## Caenorhabditis elegans CELE_W02H5.8 (Triokinase/FMN cyclase) [Q9N5C4]

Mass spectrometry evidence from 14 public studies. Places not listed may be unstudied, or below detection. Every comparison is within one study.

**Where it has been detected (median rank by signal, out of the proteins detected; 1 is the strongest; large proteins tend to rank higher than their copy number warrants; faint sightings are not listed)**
- whole animal — #2000 of 5000 (3 studies, 1800 to 2800)
- dauer larva — #1600 of 3100 (1 study)
- whole body — #2100 of 5100 (3 studies, 1100 to 2300)
- young adult — #2300 of 5200 (2 studies, 1700 to 2800)
- whole organism — #3000 of 5100 (3 studies, 2300 to 3000)

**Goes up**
- single whole adult Caenorhabditis elegans worms | adult day 5 vs adult day 1 | 1.6-fold (n=11)

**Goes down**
- whole daf-2(e1370) mutant Caenorhabditis elegans larvae | L3 larvae (exiting dauer) vs dauer larvae | 110-fold (n=3)
- insoluble protein aggregates from Caenorhabditis elegans | day 6 vs day 0, wild type | 2.7-fold (n=3)
- young adult Caenorhabditis elegans worms | vhl-1(ok161) mutant vs wild type | 2.2-fold (n=3)